P18524, Ig heavy chain V region RF in Mus musculus

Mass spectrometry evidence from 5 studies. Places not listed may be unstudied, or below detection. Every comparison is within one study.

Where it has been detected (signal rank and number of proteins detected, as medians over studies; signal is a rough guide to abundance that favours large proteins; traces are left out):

• liver — no. 4300 of 6800 (2 studies, 3700 to 5000)

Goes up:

• malaria-associated ARDS at 7 days post-infection vs uninfected control, in TCA/acetone-precipitated serum of adult male DBA/2 mice: 3.9x (n=4)
• malaria-associated ARDS at 9 days post-infection vs uninfected control, in TCA/acetone-precipitated serum of adult male DBA/2 mice: 21x (n=4)

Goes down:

• activated vs naive, in primary B cells from mouse lymph nodes: quantified only in Naive (n=3)
• anti-CD40 (40 h) vs naive, in B cells purified from lymph nodes of adult C57BL/6 mice: quantified only in naive (n=3)
• anti-IgM (40 h) vs naive, in B cells purified from lymph nodes of adult C57BL/6 mice: quantified only in naive (n=3)
• anti-IgM + anti-CD40 (40 h) vs naive, in B cells purified from lymph nodes of adult C57BL/6 mice: quantified only in naive (n=3)
• anti-IgM + anti-CD40 + IL-4 (40 h) vs naive, in B cells purified from lymph nodes of adult C57BL/6 mice: quantified only in naive (n=3)
• anti-IgM + IL-4 (40 h) vs naive, in B cells purified from lymph nodes of adult C57BL/6 mice: quantified only in naive (n=3)
• sepsis-associated acute kidney injury vs sepsis without kidney injury, both 24 h after LPS, in kidney of adult male C57BL/6 mice: quantified only in sepsis (n=6)